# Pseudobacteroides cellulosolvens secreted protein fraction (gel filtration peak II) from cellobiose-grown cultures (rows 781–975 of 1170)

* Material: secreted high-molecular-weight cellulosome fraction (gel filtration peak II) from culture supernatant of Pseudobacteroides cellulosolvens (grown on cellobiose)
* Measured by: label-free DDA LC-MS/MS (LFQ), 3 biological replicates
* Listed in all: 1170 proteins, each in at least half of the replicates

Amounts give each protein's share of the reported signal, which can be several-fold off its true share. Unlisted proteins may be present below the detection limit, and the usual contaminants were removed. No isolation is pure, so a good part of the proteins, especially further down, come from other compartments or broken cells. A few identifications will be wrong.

gene name,accession,description,abundance (ppm)
Bccel_5048,A0A0L6JV98,Copper amine oxidase-like domain-containing protein,38
Bccel_1505,A0A0L6JKL2,BFD domain protein (2Fe-2S)-binding domain protein,38
Bccel_4432,A0A0L6JTL3,Copper amine oxidase-like domain-containing protein,38
Bccel_2325,A0A0L6JMR9,ATPase AAA-2 domain protein,38
rpmI,A0A0L6JR16,50S ribosomal protein L35,37
nadA,A0A0L6JVJ2,Quinolinate synthase A,37
Bccel_2815,A0A0L6JP33,Thioredoxin-disulfide reductase,37
hemL,A0A0L6JRI0,"Glutamate-1-semialdehyde 2,1-aminomutase",37
rpsJ,A0A0L6JPH7,30S ribosomal protein S10,37
Bccel_5721,A0A0L6JX63,Uncharacterized protein,37
Bccel_4925,A0A0L6JUW3,"dTDP-4-dehydrorhamnose 3,5-epimerase",37
thyA,A0A0L6JS65,Thymidylate synthase,37
Bccel_0545,A0A0L6JHV6,Dockerin domain-containing protein,37
aroQ,A0A0L6JLM0,3-dehydroquinate dehydratase,37
Bccel_4553,A0A0L6JU86,"Acetolactate synthase, small subunit",36
Bccel_3554,A0A0L6JRH3,DinB family protein,36
folE,A0A0L6JSF3,GTP cyclohydrolase 1,36
Bccel_2546,A0A0L6JNG7,2-hydroxyglutaryl-CoA dehydratase D-component,36
Bccel_1626,A0A0L6JKQ1,DUF6985 domain-containing protein,36
Bccel_3513,A0A0L6JR29,GatB/YqeY domain-containing protein,36
rpmE,A0A0L6JXR8,50S ribosomal protein L31,36
Bccel_0565,A0A0L6JHX5,Nitroreductase,36
Bccel_2543,A0A0L6JPI0,"6-carboxy-5,6,7,8-tetrahydropterin synthase",35
cmk,A0A0L6JKC9,Cytidylate kinase,35
Bccel_3806,A0A0L6JSY1,Pectate lyase,35
Bccel_4696,A0A0L6JVG1,Uncharacterized protein,35
Bccel_0410,A0A0L6JHF2,Pyruvate carboxylase,34
Bccel_1627,A0A0L6JKS8,Uncharacterized protein,34
Bccel_0778,A0A0L6JIJ6,DUF4440 domain-containing protein,34
Bccel_5586,A0A0L6JWS8,M6 family metalloprotease domain protein,34
Bccel_0158,A0A0L6JG98,Anti-sigma-W factor RsiW,34
Bccel_0282,A0A0L6JH40,Sulfatase,34
Bccel_2552,A0A0L6JN91,BAAT/Acyl-CoA thioester hydrolase,34
Bccel_0486,A0A0L6JHN7,Type 3a cellulose-binding domain protein,33
Bccel_2110,A0A0L6JM69,DJ-1 family protein,33
Bccel_4166,A0A0L6JTZ3,Coagulation factor 5/8 type domain protein,33
prfB,A0A0L6JMK1,Peptide chain release factor 2,33
rimP,A0A0L6JGS4,Ribosome maturation factor RimP,33
Bccel_4880,A0A0L6JUS2,Putative phosphate transport regulator,33
prmA,A0A0L6JN37,Ribosomal protein L11 methyltransferase,33
Bccel_0993,A0A0L6JJ79,"Two component transcriptional regulator, AraC family",32
Bccel_0399,A0A0L6JI38,Isochorismatase hydrolase,32
Bccel_3299,A0A0L6JQG1,"Xylan alpha-1,2-glucuronidase",32
Bccel_1660,A0A0L6JL01,Metallophosphoesterase,32
Bccel_5186,A0A0L6JW06,VWFA domain-containing protein,32
argR,A0A0L6JLR5,Arginine repressor,32
pheA,A0A0L6JS63,Prephenate dehydratase,32
Bccel_0659,A0A0L6JI40,"(FeFe)-hydrogenase maturation HydE, radical SAM",32
Bccel_2768,A0A0L6JQ49,Copper amine oxidase-like domain-containing protein,31
Bccel_0381,A0A0L6JHC2,GCN5-related N-acetyltransferase,31
rpsE,A0A0L6JNE3,30S ribosomal protein S5,31
Bccel_2389,A0A0L6JMX7,Non-canonical purine NTP pyrophosphatase,31
Bccel_4940,A0A0L6JUX8,Dockerin domain-containing protein,31
Bccel_0121,A0A0L6JGM9,NADPH-dependent FMN reductase,31
tgt,A0A0L6JHW3,Queuine tRNA-ribosyltransferase,30
Bccel_4686,A0A0L6JVF4,Dockerin domain-containing protein,30
Bccel_1824,A0A0L6JLB0,Uncharacterized protein,30
atpC,A0A0L6JSV4,ATP synthase epsilon chain,30
Bccel_1037,A0A0L6JK91,"Two component transcriptional regulator, XRE family",30
Bccel_0456,A0A0L6JHL2,Dockerin domain-containing protein,30
Bccel_1866,A0A0L6JL96,Nucleotide sugar dehydrogenase,30
Bccel_1941,A0A0L6JLH3,Copper amine oxidase-like domain-containing protein,30
Bccel_3476,A0A0L6JS49,Uncharacterized protein,29
Bccel_4422,A0A0L6JTK3,Sulfate-transporting ATPase,29
Bccel_1798,A0A0L6JLB4,Dockerin domain-containing protein,29
deoC,A0A0L6JMT4,Deoxyribose-phosphate aldolase,29
Bccel_3503,A0A0L6JR21,Adenosine kinase,29
Bccel_2081,A0A0L6JLY4,CDI immunity protein domain-containing protein,29
Bccel_4997,A0A0L6JV82,L-aspartate oxidase,28
Bccel_2723,A0A0L6JPZ3,"ATPase, P-type (Transporting), HAD superfamily, subfamily IC",28
ftsZ,A0A0L6JHR6,Cell division protein FtsZ,28
Bccel_1865,A0A0L6JLG5,"dTDP-glucose 4,6-dehydratase",28
Bccel_0856,A0A0L6JIB1,Indolepyruvate oxidoreductase subunit IorA,27
Bccel_2079,A0A0L6JM17,Uncharacterized protein,27
Bccel_5672,A0A0L6JY59,Putative zinc-binding domain containing protein,27
Bccel_3373,A0A0L6JRT0,CoA-substrate-specific enzyme activase,27
Bccel_3401,A0A0L6JQZ6,Ribulose-phosphate 3-epimerase,27
Bccel_4037,A0A0L6JSJ1,ATP phosphoribosyltransferase,27
Bccel_2271,A0A0L6JMI1,Uncharacterized protein,27
infC,A0A0L6JRC7,Translation initiation factor IF-3,27
Bccel_3515,A0A0L6JQY4,Homoserine dehydrogenase,26
pdxA,A0A0L6JRI8,4-hydroxythreonine-4-phosphate dehydrogenase,26
Bccel_0518,A0A0L6JHE9,Alpha-N-arabinofuranosidase,26
rsmG,A0A0L6JWE1,Ribosomal RNA small subunit methyltransferase G,26
Bccel_1288,A0A0L6JJG9,Copper amine oxidase-like domain-containing protein,26
hisF,A0A0L6JSF4,Imidazole glycerol phosphate synthase subunit HisF,26
Bccel_0691,A0A0L6JHV4,SGNH hydrolase-type esterase domain-containing protein,26
Bccel_2025,A0A0L6JLZ3,DNA repair protein RecN,25
Bccel_5625,A0A0L6JXQ0,Spore coat protein CotH,25
hcp,A0A0L6JM64,Hydroxylamine reductase,25
Bccel_1696,A0A0L6JKW5,Peptidase U32,25
Bccel_1965,A0A0L6JLU1,Peptidase M24,25
rsfS,A0A0L6JME8,Ribosomal silencing factor RsfS,25
Bccel_2132,A0A0L6JNB9,D-lyxose ketol-isomerase,24
Bccel_1439,A0A0L6JLB7,Glycoside hydrolase family 20 domain protein,24
Bccel_1111,A0A0L6JJ08,Beta-lactamase domain protein,24
Bccel_5632,A0A0L6JY24,Uncharacterized protein,24
obg,A0A0L6JRX4,GTPase Obg,24
Bccel_5509,A0A0L6JXS6,Dockerin domain-containing protein,24
Bccel_4452,A0A0L6JTN0,Leucine rich repeat 5,24
Bccel_4928,A0A0L6JV97,dTDP-4-dehydrorhamnose reductase,24
Bccel_3033,A0A0L6JQX2,SpoVG family protein,23
Bccel_4011,A0A0L6JTL2,Endoglucanase,23
Bccel_5269,A0A0L6JX22,Dockerin domain-containing protein,23
Bccel_3314,A0A0L6JQH8,Uncharacterized protein,23
Bccel_3488,A0A0L6JR08,Helix-turn-helix domain protein,23
Bccel_5172,A0A0L6JWA1,Regulator of chromosome condensation RCC1,23
Bccel_1038,A0A0L6JJC0,Uncharacterized protein,23
Bccel_5603,A0A0L6JWU8,Beta-xylanase,23
Bccel_1669,A0A0L6JLX5,Cellulosome anchoring protein cohesin region,23
Bccel_2479,A0A0L6JN38,Dockerin domain-containing protein,23
Bccel_3987,A0A0L6JSF1,Deoxyuridine 5-triphosphate nucleotidohydrolase,22
Bccel_0522,A0A0L6JHT5,Glucanase,22
Bccel_5233,A0A0L6JVQ8,Uncharacterized protein,22
Bccel_5724,A0A0L6JXH0,"Extracellular repeat protein, HAF family",22
Bccel_3525,A0A0L6JQZ0,Damage-control phosphatase ARMT1-like metal-binding domain-containing protein,22
Bccel_3220,A0A0L6JQ82,Gp5/Type VI secretion system Vgr protein OB-fold domain-containing protein,22
Bccel_4949,A0A0L6JVL1,UPF0291 protein Bccel_4949,22
Bccel_1808,A0A0L6JLC2,Cellulosome anchoring protein cohesin region,21
Bccel_0984,A0A0L6JJ13,NADH dehydrogenase (Ubiquinone) 24 kDa subunit,21
rplO,A0A0L6JN82,50S ribosomal protein L15,21
Bccel_5713,A0A0L6JX54,Peptidase M24,21
Bccel_1618,A0A0L6JKH2,Uncharacterized protein,21
Bccel_4212,A0A0L6JSZ4,4Fe4S-binding SPASM domain containing protein,21
Bccel_0133,A0A0L6JG75,Aminodeoxychorismate lyase,21
Bccel_1938,A0A0L6JLM6,Aluminum resistance family protein,21
Bccel_0029,A0A0L6JH34,Resolvase domain-containing protein,21
Bccel_3221,A0A0L6JQI2,Uncharacterized protein,20
Bccel_5166,A0A0L6JVY9,DUF4367 domain-containing protein,20
queA,A0A0L6JI94,S-adenosylmethionine:tRNA ribosyltransferase-isomerase,20
Bccel_3871,A0A0L6JT49,PHP domain protein,20
Bccel_0930,A0A0L6JIV9,Uncharacterized protein,20
Bccel_5746,A0A0L6JX86,Protein serine/threonine phosphatase,20
thiE,A0A0L6JWI3,Thiamine-phosphate synthase,20
Bccel_4562,A0A0L6JU03,Nitroreductase,20
Bccel_1451,A0A0L6JK82,Cellulase,20
cinA,A0A0L6JKN3,Putative competence-damage inducible protein,20
Bccel_3729,A0A0L6JRY0,Radical SAM core domain-containing protein,20
Bccel_4986,A0A0L6JWC5,"Phage shock protein A, PspA",20
Bccel_5160,A0A0L6JVM6,RNA binding S1 domain protein,20
Bccel_2622,A0A0L6JNF5,Glycerol-3-phosphate-transporting ATPase,19
Bccel_3957,A0A0L6JS96,Cellulosome anchoring protein cohesin region,19
Bccel_2020,A0A0L6JLY9,"Transcriptional regulator, BadM/Rrf2 family",19
Bccel_4126,A0A0L6JTV6,Beta-glucosidase,19
Bccel_1032,A0A0L6JK87,Uncharacterized protein,19
Bccel_1356,A0A0L6JJZ6,Iron-sulfur cluster carrier protein,19
Bccel_4926,A0A0L6JW43,"dTDP-glucose 4,6-dehydratase",19
Bccel_2491,A0A0L6JN62,"Mannan endo-1,4-beta-mannosidase",19
Bccel_3411,A0A0L6JR06,Single-strand binding protein/Primosomal replication protein n,19
Bccel_4383,A0A0L6JTQ3,DUF402 domain-containing protein,18
Bccel_2621,A0A0L6JNS3,"Transcriptional regulator, CdaR",18
trpC,A0A0L6JIK6,Indole-3-glycerol phosphate synthase,18
Bccel_1277,A0A0L6JJU3,Cytochrome c domain-containing protein,18
Bccel_0552,A0A0L6JIL4,4-hydroxybenzoyl-CoA thioesterase,18
Bccel_5007,A0A0L6JVU6,Copper amine oxidase-like domain-containing protein,18
Bccel_5401,A0A0L6JWJ9,Carbohydrate binding family 6,18
Bccel_3489,A0A0L6JRB8,Coagulation factor 5/8 type domain protein,18
Bccel_3170,A0A0L6JQ37,Extracellular solute-binding protein family 1,18
Bccel_2801,A0A0L6JP97,Alkyl hydroperoxide reductase/ Thiol specific antioxidant/ Mal allergen,17
Bccel_3226,A0A0L6JQI7,Glycosyl hydrolase family 98 putative carbohydrate binding module,17
Bccel_3847,A0A0L6JS04,CBM-cenC domain-containing protein,17
mnmA,A0A0L6JKH1,tRNA-specific 2-thiouridylase MnmA,17
Bccel_3802,A0A0L6JRW3,DUF2089 domain-containing protein,17
Bccel_1864,A0A0L6JLF3,Copper amine oxidase-like domain-containing protein,17
deoB,A0A0L6JGQ0,Phosphopentomutase,17
rpsL,A0A0L6JTS0,30S ribosomal protein S12,16
clpX,A0A0L6JTE0,ATP-dependent Clp protease ATP-binding subunit ClpX,16
Bccel_4944,A0A0L6JVK5,ClpP/TepA,16
Bccel_0229,A0A0L6JHK6,CopG-like domain-containing protein DNA-binding protein,16
Bccel_1452,A0A0L6JK98,Cellulase,16
Bccel_4200,A0A0L6JSV2,"Two component transcriptional regulator, LytTR family",16
Bccel_3723,A0A0L6JRR2,"RNA-binding, CRM domain-containing protein",16
hslO,A0A0L6JNE7,33 kDa chaperonin,16
queC,A0A0L6JNA2,7-cyano-7-deazaguanine synthase,16
Bccel_0862,A0A0L6JJM5,Xylulokinase,16
Bccel_4438,A0A0L6JTV8,Uncharacterized protein,16
Bccel_3484,A0A0L6JRB4,Uncharacterized protein,15
fmt,A0A0L6JRW8,Methionyl-tRNA formyltransferase,15
Bccel_3478,A0A0L6JR00,Uncharacterized protein,15
Bccel_1427,A0A0L6JK76,Thermitase,15
Bccel_2379,A0A0L6JMX0,Thioredoxin-disulfide reductase,15
Bccel_1945,A0A0L6JLQ3,Carboxynorspermidine decarboxylase,15
Bccel_4837,A0A0L6JUR1,S-layer domain-containing protein,15
Bccel_2240,A0A0L6JMI7,Glucokinase,15
Bccel_0652,A0A0L6JIW8,S-layer domain-containing protein,15
Bccel_4472,A0A0L6JTS5,Peptidase S8 and S53 subtilisin kexin sedolisin,15
thiG,A0A0L6JVW5,Thiazole synthase,14
Bccel_3693,A0A0L6JRM9,Beta-lactamase class A catalytic domain-containing protein,14
Bccel_1715,A0A0L6JL46,"Dihydroorotate dehydrogenase, electron transfer subunit, iron-sulfur cluster binding domain-containing protein",14
cobT,A0A0L6JL53,Nicotinate-nucleotide--dimethylbenzimidazole phosphoribosyltransferase,14
aroK,A0A0L6JT12,Shikimate kinase,14
Bccel_5564,A0A0L6JX30,Methionine synthase,14
lon,A0A0L6JMY6,Lon protease,14
prs,A0A0L6JPL9,Ribose-phosphate pyrophosphokinase,14
Bccel_1792,A0A0L6JMA6,"Two component transcriptional regulator, winged helix family",14